Title: Uncharacterized protein (GSPT1) in Gallus gallus

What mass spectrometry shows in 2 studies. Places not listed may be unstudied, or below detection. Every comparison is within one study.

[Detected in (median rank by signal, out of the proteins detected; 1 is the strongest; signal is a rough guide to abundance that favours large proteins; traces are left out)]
  DT40 cells	no. 430 of 6100 (1 study)
  skeletal muscle	no. 700 of 1000 (1 study)
  liver	no. 840 of 1200 (1 study)